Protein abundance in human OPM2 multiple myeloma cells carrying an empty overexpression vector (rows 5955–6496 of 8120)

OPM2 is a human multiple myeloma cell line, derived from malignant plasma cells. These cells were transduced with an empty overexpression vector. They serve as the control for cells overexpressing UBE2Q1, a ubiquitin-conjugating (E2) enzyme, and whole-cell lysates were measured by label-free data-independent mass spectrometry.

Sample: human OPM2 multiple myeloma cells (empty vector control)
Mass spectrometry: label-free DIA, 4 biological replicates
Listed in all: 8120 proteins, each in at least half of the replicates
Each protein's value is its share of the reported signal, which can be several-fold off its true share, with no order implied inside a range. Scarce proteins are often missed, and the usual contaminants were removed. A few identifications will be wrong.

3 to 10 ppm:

| symbol | protein |
| --- | --- |
| ABCA3 | Phospholipid-transporting ATPase ABCA3 |
| ABCB8 | Mitochondrial potassium channel ATP-binding subunit |
| ABCC12 | ATP-binding cassette sub-family C member 12 |
| ABCC4 | ATP-binding cassette sub-family C member 4 |
| ABCC5 | ATP-binding cassette sub-family C member 5 |
| ABHD5 | 1-acylglycerol-3-phosphate O-acyltransferase ABHD5 |
| ABRAXAS1 | BRCA1-A complex subunit Abraxas 1 |
| ACYP2 | Acylphosphatase-2 |
| ADAM9 | Disintegrin and metalloproteinase domain-containing protein 9 |
| ADAT3 | Probable inactive tRNA-specific adenosine deaminase-like protein 3 |
| ADM | Pro-adrenomedullin |
| AEBP2 | Zinc finger protein AEBP2 |
| AFF4 | AF4/FMR2 family member 4 |
| AGAP1 | Arf-GAP with GTPase, ANK repeat and PH domain-containing protein 1 |
| AGRN | Agrin |
| AHCYL2 | Adenosylhomocysteinase 3 |
| AKTIP | AKT-interacting protein |
| ALKBH6 | Probable RNA/DNA demethylase ALKBH6 |
| ALKBH8 | tRNA (carboxymethyluridine(34)-5-O)-methyltransferase ALKBH8 |
| AMD1 | S-adenosylmethionine decarboxylase proenzyme |
| AMFR | E3 ubiquitin-protein ligase AMFR |
| ANAPC10 | Anaphase-promoting complex subunit 10 |
| ANGEL1 | Protein angel homolog 1 |
| ANGEL2 | Protein angel homolog 2 |
| ANGPTL4 | Angiopoietin-related protein 4 |
| ANK3 | Ankyrin-3 |
| ANKRD39 | Ankyrin repeat domain-containing protein 39 |
| ANKRD49 | Ankyrin repeat domain-containing protein 49 |
| AP1G2 | AP-1 complex subunit gamma-like 2 |
| AP4B1 | AP-4 complex subunit beta-1 |
| AP5B1 | AP-5 complex subunit beta-1 |
| AP5Z1 | AP-5 complex subunit zeta-1 |
| APBA3 | Amyloid-beta A4 precursor protein-binding family A member 3 |
| APOBEC3D | DNA dC->dU-editing enzyme APOBEC-3D |
| ARHGAP11A | Rho GTPase-activating protein 11A |
| ARHGAP12 | Rho GTPase-activating protein 12 |
| ARHGAP21 | Rho GTPase-activating protein 21 |
| ARL14EP | ARL14 effector protein |
| ARL2BP | ADP-ribosylation factor-like protein 2-binding protein |
| ARL6 | ADP-ribosylation factor-like protein 6 |
| ARL6IP1 | ADP-ribosylation factor-like protein 6-interacting protein 1 |
| ARL6IP6 | ADP-ribosylation factor-like protein 6-interacting protein 6 |
| ARMH3 | Armadillo-like helical domain-containing protein 3 |
| ARRB1 | Beta-arrestin-1 |
| ASB2 | Ankyrin repeat and SOCS box protein 2 |
| ATAT1 | Alpha-tubulin N-acetyltransferase 1 |
| ATF1 | Cyclic AMP-dependent transcription factor ATF-1 |
| ATF6 | Cyclic AMP-dependent transcription factor ATF-6 alpha |
| ATG16L1 | Autophagy-related protein 16-1 |
| ATG16L2 | Protein Atg16l2 |
| ATP8A1 | Phospholipid-transporting ATPase IA |
| ATXN1L | Ataxin-1-like |
| ATXN7 | Ataxin-7 |
| BACH1 | Transcription regulator protein BACH1 |
| BARD1 | BRCA1-associated RING domain protein 1 |
| BICRAL | BRD4-interacting chromatin-remodeling complex-associated protein-like |
| BNIP2 | BCL2/adenovirus E1B 19 kDa protein-interacting protein 2 |
| BPIFB1 | BPI fold-containing family B member 1 |
| BRAT1 | Integrator complex assembly factor BRAT1 |
| BTD | Biotinidase |
| BTN2A1 | Butyrophilin subfamily 2 member A1 |
| C18orf21 | UPF0711 protein C18orf21 |
| C1orf174 | UPF0688 protein C1orf174 |
| C1orf226 | Uncharacterized protein C1orf226 |
| C7orf25 | UPF0415 protein C7orf25 |
| CAMSAP2 | Calmodulin-regulated spectrin-associated protein 2 |
| CANT1 | Soluble calcium-activated nucleotidase 1 |
| CARD11 | Caspase recruitment domain-containing protein 11 |
| CCDC180 | Coiled-coil domain-containing protein 180 |
| CCDC186 | Coiled-coil domain-containing protein 186 |
| CCDC32 | Coiled-coil domain-containing protein 32 |
| CCDC71L | Coiled-coil domain-containing protein 71L |
| CCDC77 | Coiled-coil domain-containing protein 77 |
| CCDC90B | Coiled-coil domain-containing protein 90B, mitochondrial |
| CCNC | Cyclin-C |
| CD276 | CD276 antigen |
| CD53 | Leukocyte surface antigen CD53 |
| CDA | Cytidine deaminase |
| CDAN1 | Codanin-1 |
| CDK2AP1 | Cyclin-dependent kinase 2-associated protein 1 |
| CDK5RAP1 | Mitochondrial tRNA methylthiotransferase CDK5RAP1 |
| CDT1 | DNA replication factor Cdt1 |
| CENATAC | Centrosomal AT-AC splicing factor |
| CENPE | Centromere-associated protein E |
| CENPK | Centromere protein K |
| CENPL | Centromere protein L |
| CENPS | Centromere protein S |
| CENPV | Centromere protein V |
| CENPX | Centromere protein X |
| CEP170B | Centrosomal protein of 170 kDa protein B |
| CEP78 | Centrosomal protein of 78 kDa |
| CETN3 | Centrin-3 |
| CFAP410 | Cilia- and flagella-associated protein 410 |
| CGREF1 | Cell growth regulator with EF hand domain protein 1 |
| CKAP2L | Cytoskeleton-associated protein 2-like |
| CLSPN | Claspin |
| CNNM3 | Metal transporter CNNM3 |
| CNTROB | Centrobin |
| COA5 | Cytochrome c oxidase assembly factor 5 |
| COL19A1 | Collagen alpha-1(XIX) chain |
| COX11 | Cytochrome c oxidase assembly protein COX11, mitochondrial |
| CP | Ceruloplasmin |
| CRIPT | Cysteine-rich PDZ-binding protein |
| CRY2 | Cryptochrome-2 |
| CRYBG3 | Very large A-kinase anchor protein |
| CSNK1E | Casein kinase I isoform epsilon |
| CSNK1G3 | Casein kinase I isoform gamma-3 |
| CXADR | Coxsackievirus and adenovirus receptor |
| CXXC5 | CXXC-type zinc finger protein 5 |
| CYB5R4 | Cytochrome b5 reductase 4 |
| CYP20A1 | Cytochrome P450 20A1 |
| DCAF10 | DDB1- and CUL4-associated factor 10 |
| DDX28 | Probable ATP-dependent RNA helicase DDX28 |
| DEPDC5 | GATOR1 complex protein DEPDC5 |
| DGUOK | Deoxyguanosine kinase, mitochondrial |
| DHRS13 | Dehydrogenase/reductase SDR family member 13 |
| DHRS2 | Dehydrogenase/reductase SDR family member 2, mitochondrial |
| DNAH10 | Dynein axonemal heavy chain 10 |
| DNAJB2 | DnaJ homolog subfamily B member 2 |
| DNMBP | Dynamin-binding protein |
| DNMT3A | DNA (cytosine-5)-methyltransferase 3A |
| DOCK10 | Dedicator of cytokinesis protein 10 |
| DOCK2 | Dedicator of cytokinesis protein 2 |
| DPH5 | Diphthine methyl ester synthase |
| DROSHA | Ribonuclease 3 |
| DTWD2 | tRNA-uridine aminocarboxypropyltransferase 2 |
| DUSP11 | RNA/RNP complex-1-interacting phosphatase |
| DXO | Decapping and exoribonuclease protein |
| EAF1 | ELL-associated factor 1 |
| ECE1 | Endothelin-converting enzyme 1 |
| ECT2 | Protein ECT2 |
| EDEM2 | ER degradation-enhancing alpha-mannosidase-like protein 2 |
| EFNB1 | Ephrin-B1 |
| EIF4E3 | Eukaryotic translation initiation factor 4E type 3 |
| ELAVL2 | ELAV-like protein 2 |
| ELF3 | ETS-related transcription factor Elf-3 |
| ELMO2 | Engulfment and cell motility protein 2 |
| ELOVL5 | Very long chain fatty acid elongase 5 |
| ENTPD5 | Nucleoside diphosphate phosphatase ENTPD5 |
| ENTPD6 | Ectonucleoside triphosphate diphosphohydrolase 6 |
| ENTR1 | Endosome-associated-trafficking regulator 1 |
| EPG5 | Ectopic P granules protein 5 homolog |
| EPS8 | Epidermal growth factor receptor kinase substrate 8 |
| EPS8L2 | Epidermal growth factor receptor kinase substrate 8-like protein 2 |
| ERCC6 | DNA excision repair protein ERCC-6 |
| ESPL1 | Separin |
| EVI5L | EVI5-like protein |
| EXD2 | Exonuclease 3'-5' domain-containing protein 2 |
| F11R | Junctional adhesion molecule A |
| FAM117A | Protein FAM117A |
| FAM117B | Protein FAM117B |
| FAM118A | Protein FAM118A |
| FAM204A | Protein FAM204A |
| FAM76A | Protein FAM76A |
| FAM89A | Protein FAM89A |
| FAM8A1 | Protein FAM8A1 |
| FBP1 | Fructose-1,6-bisphosphatase 1 |
| FBXO4 | F-box only protein 4 |
| FBXO46 | F-box only protein 46 |
| FBXO5 | F-box only protein 5 |
| FBXO9 | F-box only protein 9 |
| FBXW9 | F-box/WD repeat-containing protein 9 |
| FEZ2 | Fasciculation and elongation protein zeta-2 |
| FHL3 | Four and a half LIM domains protein 3 |
| FOXN3 | Forkhead box protein N3 |
| FOXO1 | Forkhead box protein O1 |
| FRMD6 | FERM domain-containing protein 6 |
| FSAF1 | 40S small subunit processome assembly factor 1 |
| FUCA2 | Plasma alpha-L-fucosidase |
| FZR1 | Fizzy-related protein homolog |
| G6PC3 | Glucose-6-phosphatase 3 |
| GAB1 | GRB2-associated-binding protein 1 |
| GABPB1 | GA-binding protein subunit beta-1 |
| GALNT6 | Polypeptide N-acetylgalactosaminyltransferase 6 |
| GBA2 | Non-lysosomal glucosylceramidase |
| GBP1 | Guanylate-binding protein 1 |
| GCAT | 2-amino-3-ketobutyrate coenzyme A ligase, mitochondrial |
| GDAP2 | Ganglioside-induced differentiation-associated protein 2 |
| GIGYF1 | GRB10-interacting GYF protein 1 |
| GJA1 | Gap junction alpha-1 protein |
| GLS2 | Glutaminase liver isoform, mitochondrial |
| GORASP1 | Golgi reassembly-stacking protein 1 |
| GPATCH2L | G patch domain-containing protein 2-like |
| GPBP1 | Vasculin |
| GPCPD1 | Glycerophosphocholine phosphodiesterase GPCPD1 |
| GRAMD1A | Protein Aster-A |
| GRPEL2 | GrpE protein homolog 2, mitochondrial |
| GTF2A2 | Transcription initiation factor IIA subunit 2 |
| GTF3C6 | General transcription factor 3C polypeptide 6 |
| GTPBP8 | GTP-binding protein 8 |
| GXYLT1 | Glucoside xylosyltransferase 1 |
| H2BK1 | Histone H2B type 2-K1 |
| HACD2 | Very-long-chain (3R)-3-hydroxyacyl-CoA dehydratase 2 |
| HAUS2 | HAUS augmin-like complex subunit 2 |
| HDAC8 | Histone deacetylase 8 |
| HDAC9 | Histone deacetylase 9 |
| HECA | Headcase protein homolog |
| HEXD | Hexosaminidase D |
| HS3ST3B1/HS3ST3A1 | Heparan sulfate glucosamine 3-O-sulfotransferase 3B1 |
| HSD17B11 | Estradiol 17-beta-dehydrogenase 11 |
| IDUA | Alpha-L-iduronidase |
| IGF1R | Insulin-like growth factor 1 receptor |
| IGF2BP1 | Insulin-like growth factor 2 mRNA-binding protein 1 |
| IL6ST | Interleukin-6 receptor subunit beta |
| IMPA2 | Inositol monophosphatase 2 |
| ING2 | Inhibitor of growth protein 2 |
| INO80B | INO80 complex subunit B |
| IP6K1 | Inositol hexakisphosphate kinase 1 |
| IQCB1 | IQ calmodulin-binding motif-containing protein 1 |
| ISG20 | Interferon-stimulated gene 20 kDa protein |
| ITGB1BP1 | Integrin beta-1-binding protein 1 |
| ITGB2 | Integrin beta-2 |
| JADE1 | Protein Jade-1 |
| JADE3 | Protein Jade-3 |
| JAK3 | Tyrosine-protein kinase JAK3 |
| JMJD7 | Bifunctional peptidase and (3S)-lysyl hydroxylase JMJD7 |
| JRKL | Jerky protein homolog-like |
| KBTBD8 | Kelch repeat and BTB domain-containing protein 8 |
| KCNQ5 | Potassium voltage-gated channel subfamily KQT member 5 |
| KCTD18 | BTB/POZ domain-containing protein KCTD18 |
| KCTD20 | BTB/POZ domain-containing protein KCTD20 |
| KDM1B | Lysine-specific histone demethylase 2 |
| KDM5B | Lysine-specific demethylase 5B |
| KHK | Ketohexokinase |
| KIF20A | Kinesin-like protein KIF20A |
| KLHL12 | Kelch-like protein 12 |
| KLHL7 | Kelch-like protein 7 |
| LETMD1 | LETM1 domain-containing protein 1 |
| LIAS | Lipoyl synthase, mitochondrial |
| LIMD2 | LIM domain-containing protein 2 |
| LMF2 | Lipase maturation factor 2 |
| LNX2 | Ligand of Numb protein X 2 |
| LRCH4 | Leucine-rich repeat and calponin homology domain-containing protein 4 |
| LRR1 | Leucine-rich repeat protein 1 |
| LRRC7 | Leucine-rich repeat-containing protein 7 |
| LY75 | Lymphocyte antigen 75 |
| MACO1 | Macoilin |
| MADD | MAP kinase-activating death domain protein |
| MAGEA6 | Melanoma-associated antigen 6 |
| MAGEA9 | Melanoma-associated antigen 9 |
| MAGEB2 | Melanoma-associated antigen B2 |
| MAN1A2 | Mannosyl-oligosaccharide 1,2-alpha-mannosidase IB |
| MAP3K1 | Mitogen-activated protein kinase kinase kinase 1 |
| MAP3K20 | Mitogen-activated protein kinase kinase kinase 20 |
| MAP3K5 | Mitogen-activated protein kinase kinase kinase 5 |
| MAPK9 | Mitogen-activated protein kinase 9 |
| MAPKAP1 | Target of rapamycin complex 2 subunit MAPKAP1 |
| MAST4 | Microtubule-associated serine/threonine-protein kinase 4 |
| MBIP | MAP3K12-binding inhibitory protein 1 |
| MBTD1 | MBT domain-containing protein 1 |
| MCAM | Cell surface glycoprotein MUC18 |
| MCM10 | Protein MCM10 homolog |
| MCM8 | DNA helicase MCM8 |
| MCOLN1 | Mucolipin-1 |
| MCTP2 | Multiple C2 and transmembrane domain-containing protein 2 |
| MDM1 | Nuclear protein MDM1 |
| MED26 | Mediator of RNA polymerase II transcription subunit 26 |
| MED7 | Mediator of RNA polymerase II transcription subunit 7 |
| MEX3D | RNA-binding protein MEX3D |
| MFSD10 | Major facilitator superfamily domain-containing protein 10 |
| MICOS10 | MICOS complex subunit MIC10 |
| MID1 | E3 ubiquitin-protein ligase Midline-1 |
| MIS18BP1 | Mis18-binding protein 1 |
| MKNK1 | MAP kinase-interacting serine/threonine-protein kinase 1 |
| MLLT6 | Protein AF-17 |
| MMAA | Methylmalonic aciduria type A protein, mitochondrial |
| MOSPD2 | Motile sperm domain-containing protein 2 |
| MPV17 | Mitochondrial inner membrane protein Mpv17 |
| MPZL1 | Myelin protein zero-like protein 1 |
| MRPL30 | Large ribosomal subunit protein uL30m |
| MRPS18C | Small ribosomal subunit protein bS18m |
| MSANTD2 | Myb/SANT-like DNA-binding domain-containing protein 2 |
| MSI1 | RNA-binding protein Musashi homolog 1 |
| MTNAP1 | Mitochondrial nucleoid-associated protein 1 |
| MTTP | Microsomal triglyceride transfer protein large subunit |
| MTX3 | Metaxin-3 |
| MUS81 | Structure-specific endonuclease subunit MUS81 |
| MUTYH | Adenine DNA glycosylase |
| MYBL2 | Myb-related protein B |
| MYBPC2 | Myosin-binding protein C, fast-type |
| MYO1D | Unconventional myosin-Id |
| NABP1 | SOSS complex subunit B2 |
| NACC2 | Nucleus accumbens-associated protein 2 |
| NANP | N-acylneuraminate-9-phosphatase |
| NAXD | ATP-dependent (S)-NAD(P)H-hydrate dehydratase |
| NCALD | Neurocalcin-delta |
| NDRG2 | Protein NDRG2 |
| NDUFAF8 | NADH dehydrogenase [ubiquinone] 1 alpha subcomplex assembly factor 8 |
| NEIL2 | Endonuclease 8-like 2 |
| NES | Nestin |
| NF1 | Neurofibromin |
| NHLRC3 | NHL repeat-containing protein 3 |
| NLRP1 | NACHT, LRR and PYD domains-containing protein 1 |
| NMT2 | Glycylpeptide N-tetradecanoyltransferase 2 |
| NMU | Neuromedin-U |
| NOA1 | Nitric oxide-associated protein 1 |
| NOL12 | Nucleolar protein 12 |
| NOMO2 | BOS complex subunit NOMO2 |
| NPRL2 | GATOR1 complex protein NPRL2 |
| NPTN | Neuroplastin |
| NR2F6 | Nuclear receptor subfamily 2 group F member 6 |
| NRGN | Neurogranin |
| NRM | Nurim |
| NSRP1 | Nuclear speckle splicing regulatory protein 1 |
| NT5E | 5'-nucleotidase |
| NTAN1 | Protein N-terminal asparagine amidohydrolase |
| NUDT12 | NAD-capped RNA hydrolase NUDT12 |
| NUDT6 | Nucleoside diphosphate-linked moiety X motif 6 |
| NUFIP1 | FMR1-interacting protein NUFIP1 |
| OAS2 | 2'-5'-oligoadenylate synthase 2 |
| OIP5 | Protein Mis18-beta |
| ORC6 | Origin recognition complex subunit 6 |
| ORMDL2 | ORM1-like protein 2 |
| OSBPL2 | Oxysterol-binding protein-related protein 2 |
| OXLD1 | Oxidoreductase-like domain-containing protein 1 |
| P4HA2 | Prolyl 4-hydroxylase subunit alpha-2 |
| PAFAH2 | Platelet-activating factor acetylhydrolase 2, cytoplasmic |
| PALD1 | Paladin |
| PALMD | Palmdelphin |
| PAN3 | PAN2-PAN3 deadenylation complex subunit PAN3 |
| PANK2 | Pantothenate kinase 2, mitochondrial |
| PAPOLG | Poly(A) polymerase gamma |
| PARP14 | Protein mono-ADP-ribosyltransferase PARP14 |
| PCTP | Phosphatidylcholine transfer protein |
| PELI1 | E3 ubiquitin-protein ligase pellino homolog 1 |
| PEX1 | Peroxisomal ATPase PEX1 |
| PGS1 | CDP-diacylglycerol--glycerol-3-phosphate 3-phosphatidyltransferase, mitochondrial |
| PHF1 | PHD finger protein 1 |
| PHF2 | Lysine-specific demethylase PHF2 |
| PHF20 | PHD finger protein 20 |
| PHYH | Phytanoyl-CoA dioxygenase, peroxisomal |
| PIGO | GPI ethanolamine phosphate transferase 3, catalytic subunit |
| PIK3CA | Phosphatidylinositol 4,5-bisphosphate 3-kinase catalytic subunit alpha isoform |
| PIK3R2 | Phosphatidylinositol 3-kinase regulatory subunit beta |
| PISD | Phosphatidylserine decarboxylase proenzyme, mitochondrial |
| PJA2 | E3 ubiquitin-protein ligase Praja-2 |
| PKMYT1 | Membrane-associated tyrosine- and threonine-specific cdc2-inhibitory kinase |
| PLA2G6 | 85/88 kDa calcium-independent phospholipase A2 |
| PLCB1 | 1-phosphatidylinositol 4,5-bisphosphate phosphodiesterase beta-1 |
| PLEKHA7 | Pleckstrin homology domain-containing family A member 7 |
| PLEKHB2 | Pleckstrin homology domain-containing family B member 2 |
| PLEKHM2 | Pleckstrin homology domain-containing family M member 2 |
| PLSCR3 | Phospholipid scramblase 3 |
| PLXNC1 | Plexin-C1 |
| PNPLA6 | Patatin-like phospholipase domain-containing protein 6 |
| POLGARF | POLG alternative reading frame |
| POLL | DNA polymerase lambda |
| POLR3GL | DNA-directed RNA polymerase III subunit RPC7-like |
| POMK | Protein O-mannose kinase |
| PON1 | Serum paraoxonase/arylesterase 1 |
| PON2 | Serum paraoxonase/arylesterase 2 |
| POP5 | Ribonuclease P/MRP protein subunit POP5 |
| PPCDC | Phosphopantothenoylcysteine decarboxylase |
| PPFIA3 | Liprin-alpha-3 |
| PPP1R9A | Neurabin-1 |
| PPP2R5B | Serine/threonine-protein phosphatase 2A 56 kDa regulatory subunit beta isoform |
| PRICKLE3 | Prickle planar cell polarity protein 3 |
| PRKACB | cAMP-dependent protein kinase catalytic subunit beta |
| PRKAR2B | cAMP-dependent protein kinase type II-beta regulatory subunit |
| PROSER1 | Proline and serine-rich protein 1 |
| PRR11 | Proline-rich protein 11 |
| PTDSS2 | Phosphatidylserine synthase 2 |
| PTP4A2 | Protein tyrosine phosphatase type IVA 2 |
| PTPN9 | Tyrosine-protein phosphatase non-receptor type 9 |
| PTTG1 | Securin |
| PWWP2A | PWWP domain-containing protein 2A |
| PWWP3A | PWWP domain-containing DNA repair factor 3A |
| PYROXD2 | Pyridine nucleotide-disulfide oxidoreductase domain-containing protein 2 |
| QSER1 | Glutamine and serine-rich protein 1 |
| RAB23 | Ras-related protein Rab-23 |
| RAB29 | Ras-related protein Rab-7L1 |
| RAB3IP | Rab-3A-interacting protein |
| RAD51C | DNA repair protein RAD51 homolog 3 |
| RAD54B | DNA repair and recombination protein RAD54B |
| RAD9A | Cell cycle checkpoint control protein RAD9A |
| RAI14 | Ankycorbin |
| RALGAPA1 | Ral GTPase-activating protein subunit alpha-1 |
| RALGAPA2 | Ral GTPase-activating protein subunit alpha-2 |
| RARA | Retinoic acid receptor alpha |
| RBBP8 | DNA endonuclease RBBP8 |
| RBKS | Ribokinase |
| RBM38 | RNA-binding protein 38 |
| RCAN1 | Calcipressin-1 |
| RCHY1 | RING finger and CHY zinc finger domain-containing protein 1 |
| RECK | Reversion-inducing cysteine-rich protein with Kazal motifs |
| RECQL4 | ATP-dependent DNA helicase Q4 |
| RERG | Ras-related and estrogen-regulated growth inhibitor |
| RETSAT | All-trans-retinol 13,14-reductase |
| REXO1 | RNA exonuclease 1 homolog |
| RGP1 | RAB6A-GEF complex partner protein 2 |
| RGS1 | Regulator of G-protein signaling 1 |
| RHBDF2 | Inactive rhomboid protein 2 |
| RNF10 | E3 ubiquitin-protein ligase RNF10 |
| RNF168 | E3 ubiquitin-protein ligase RNF168 |
| RNF185 | E3 ubiquitin-protein ligase RNF185 |
| RNF4 | E3 ubiquitin-protein ligase RNF4 |
| RNF41 | E3 ubiquitin-protein ligase NRDP1 |
| RPS6KA4 | Ribosomal protein S6 kinase alpha-4 |
| RRN3 | RNA polymerase I-specific transcription initiation factor RRN3 |
| RTEL1 | Regulator of telomere elongation helicase 1 |
| SCAI | Protein SCAI |
| SECISBP2L | Selenocysteine insertion sequence-binding protein 2-like |
| SENP6 | Sentrin-specific protease 6 |
| SESN2 | Sestrin-2 |
| SFXN4 | Sideroflexin-4 |
| SH2D2A | SH2 domain-containing protein 2A |
| SH2D3C | SH2 domain-containing protein 3C |
| SH3BP2 | SH3 domain-binding protein 2 |
| SH3BP5L | SH3 domain-binding protein 5-like |
| SHFL | Shiftless antiviral inhibitor of ribosomal frameshifting protein |
| SIAE | Sialate O-acetylesterase |
| SIAH2 | E3 ubiquitin-protein ligase SIAH2 |
| SIKE1 | Suppressor of IKBKE 1 |
| SKA1 | SKA complex subunit 1 |
| SKA2 | Spindle and kinetochore-associated protein 2 |
| SKI | Ski oncogene |
| SLC11A2 | Natural resistance-associated macrophage protein 2 |
| SLC16A3 | Monocarboxylate transporter 4 |
| SLC16A7 | Monocarboxylate transporter 2 |
| SLC19A2 | Thiamine transporter 1 |
| SLC25A19 | Mitochondrial thiamine pyrophosphate carrier |
| SLC25A40 | Mitochondrial glutathione transporter SLC25A40 |
| SLC25A46 | Mitochondrial outer membrane protein SLC25A46 |
| SLC30A5 | Proton-coupled zinc antiporter SLC30A5 |
| SLC30A6 | Zinc transporter 6 |
| SLC30A7 | Zinc transporter 7 |
| SLC38A1 | Sodium-coupled neutral amino acid symporter 1 |
| SLC38A2 | Sodium-coupled neutral amino acid symporter 2 |
| SLC39A14 | Metal cation symporter ZIP14 |
| SLC39A6 | Zinc transporter ZIP6 |
| SMCR8 | Guanine nucleotide exchange protein SMCR8 |
| SMTN | Smoothelin |
| SNRNP48 | U11/U12 small nuclear ribonucleoprotein 48 kDa protein |
| SNX11 | Sorting nexin-11 |
| SOAT1 | Sterol O-acyltransferase 1 |
| SP140 | Nuclear body protein SP140 |
| SP2 | Transcription factor Sp2 |
| SPDL1 | Protein Spindly |
| SPG11 | Spatacsin |
| SPOP | Speckle-type POZ protein |
| SPPL2B | Signal peptide peptidase-like 2B |
| SRD5A3 | Polyprenal reductase |
| SSBP2 | Single-stranded DNA-binding protein 2 |
| ST8SIA4 | CMP-N-acetylneuraminate-poly-alpha-2,8-sialyltransferase |
| STAMBPL1 | AMSH-like protease |
| STARD7 | StAR-related lipid transfer protein 7, mitochondrial |
| STIL | SCL-interrupting locus protein |
| STON2 | Stonin-2 |
| STXBP6 | Syntaxin-binding protein 6 |
| SULT1E1 | Sulfotransferase 1E1 |
| SUN1 | SUN domain-containing protein 1 |
| SYNE1 | Nesprin-1 |
| SYTL1 | Synaptotagmin-like protein 1 |
| SZT2 | KICSTOR complex protein SZT2 |
| TADA2B | Transcriptional adapter 2-beta |
| TAF1C | TATA box-binding protein-associated factor RNA polymerase I subunit C |
| TAF4B | Transcription initiation factor TFIID subunit 4B |
| TAOK1 | Serine/threonine-protein kinase TAO1 |
| TAOK2 | Serine/threonine-protein kinase TAO2 |
| TAPT1 | Transmembrane anterior posterior transformation protein 1 homolog |
| TASL | TLR adapter interacting with SLC15A4 on the lysosome |
| TCAF1 | TRPM8 channel-associated factor 1 |
| TCHP | Trichoplein keratin filament-binding protein |
| TECPR1 | Tectonin beta-propeller repeat-containing protein 1 |
| TEDC1 | Tubulin epsilon and delta complex protein 1 |
| TEFM | Transcription elongation factor, mitochondrial |
| TEN1 | CST complex subunit TEN1 |
| TENT4A | Terminal nucleotidyltransferase 4A |
| THBS1 | Thrombospondin-1 |
| THEM4 | Acyl-coenzyme A thioesterase THEM4 |
| TK2 | Thymidine kinase 2, mitochondrial |
| TMEM106B | Transmembrane protein 106B |
| TMEM168 | Transmembrane protein 168 |
| TMEM50A | Transmembrane protein 50A |
| TMLHE | Trimethyllysine dioxygenase, mitochondrial |
| TMOD1 | Tropomodulin-1 |
| TNFAIP8 | Tumor necrosis factor alpha-induced protein 8 |
| TNFRSF10B | Tumor necrosis factor receptor superfamily member 10B |
| TP73 | Tumor protein p73 |
| TPCN1 | Two pore channel protein 1 |
| TRAF3 | TNF receptor-associated factor 3 |
| TRAK1 | Trafficking kinesin-binding protein 1 |
| TRAPPC6A | Trafficking protein particle complex subunit 6A |
| TRDMT1 | tRNA (cytosine(38)-C(5))-methyltransferase |
| TRIP6 | Thyroid receptor-interacting protein 6 |
| TRMT61B | tRNA (adenine(58)-N(1))-methyltransferase, mitochondrial |
| TSC1 | Hamartin |
| TTC27 | Tetratricopeptide repeat protein 27 |
| TTC28 | Tetratricopeptide repeat protein 28 |
| TTC3 | E3 ubiquitin-protein ligase TTC3 |
| TTC38 | Tetratricopeptide repeat protein 38 |
| TTF1 | Transcription termination factor 1 |
| TUBAL3 | Tubulin alpha chain-like 3 |
| TUBB4A | Tubulin beta-4A chain |
| TVP23B | Golgi apparatus membrane protein TVP23 homolog B |
| TWSG1 | Twisted gastrulation protein homolog 1 |
| TXNDC15 | Thioredoxin domain-containing protein 15 |
| TXNL4B | Thioredoxin-like protein 4B |
| TYMP | Thymidine phosphorylase |
| TYW1 | S-adenosyl-L-methionine-dependent tRNA 4-demethylwyosine synthase TYW1 |
| TYW3 | tRNA wybutosine-synthesizing protein 3 homolog |
| UBE2J2 | Ubiquitin-conjugating enzyme E2 J2 |
| UBN2 | Ubinuclein-2 |
| UEVLD | Ubiquitin-conjugating enzyme E2 variant 3 |
| ULK3 | Serine/threonine-protein kinase ULK3 |
| UPF3A | Regulator of nonsense transcripts 3A |
| USP11 | Ubiquitin carboxyl-terminal hydrolase 11 |
| USP20 | Ubiquitin carboxyl-terminal hydrolase 20 |
| USP37 | Ubiquitin carboxyl-terminal hydrolase 37 |
| VPS13D | Intermembrane lipid transfer protein VPS13D |
| VPS37C | Vacuolar protein sorting-associated protein 37C |
| WDR35 | WD repeat-containing protein 35 |
| WDR73 | Integrator complex assembly factor WDR73 |
| WHRN | Whirlin |
| WWC3 | Protein WWC3 |
| XBP1 | X-box-binding protein 1 |
| XPC | DNA repair protein complementing XP-C cells |
| XPR1 | Solute carrier family 53 member 1 |
| XYLB | Xylulose kinase |
| YDJC | Carbohydrate deacetylase |
| YIF1A | Protein YIF1A |
| ZBTB5 | Zinc finger and BTB domain-containing protein 5 |
| ZBTB8OS | Protein archease |
| ZC3H8 | Zinc finger CCCH domain-containing protein 8 |
| ZCCHC7 | Zinc finger CCHC domain-containing protein 7 |
| ZKSCAN1 | Zinc finger protein with KRAB and SCAN domains 1 |
| ZMAT5 | Zinc finger matrin-type protein 5 |
| ZNF106 | Zinc finger protein 106 |
| ZNF146 | Zinc finger protein OZF |
| ZNF22 | Zinc finger protein 22 |
| ZNF292 | Zinc finger protein 292 |
| ZNF384 | Zinc finger protein 384 |
| ZNF414 | Zinc finger protein 414 |
| ZNF532 | Zinc finger protein 532 |
| ZNF581 | Zinc finger protein 581 |
| ZNF639 | Zinc finger protein 639 |
| ZNF653 | Zinc finger protein 653 |
| ZNF668 | Zinc finger protein 668 |
| ZNF781 | Zinc finger protein 781 |
| ZNG1A | Zinc-regulated GTPase metalloprotein activator 1A |
| ZRSR2 | U2 small nuclear ribonucleoprotein auxiliary factor 35 kDa subunit-related protein 2 |
| ZSCAN26 | Zinc finger and SCAN domain-containing protein 26 |